Zea mays Photosystem I iron-sulfur center (psaC)

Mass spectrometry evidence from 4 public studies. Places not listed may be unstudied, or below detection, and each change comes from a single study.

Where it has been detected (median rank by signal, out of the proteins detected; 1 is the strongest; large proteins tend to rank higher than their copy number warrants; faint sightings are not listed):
leaf (Zea mays with Bipolaris maydis) — rank 5 of 680 (1 study)
leaf — rank 120 of 1400 (2 studies, 110 to 130)

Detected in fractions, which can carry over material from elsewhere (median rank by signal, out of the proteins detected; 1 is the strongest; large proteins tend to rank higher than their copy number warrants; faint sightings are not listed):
leaf, depleted of abundant proteins — rank 390 of 2100 (1 study)

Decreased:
PEG osmotic stress vs control in tolerant line, in leaves of popcorn maize seedlings of the osmotic-tolerant inbred line 1824-2: 4.2x (n=3)
PEG osmotic stress vs control in sensitive line, in leaves of popcorn maize seedlings of the osmotic-sensitive inbred line 1877-3: 20x (n=3)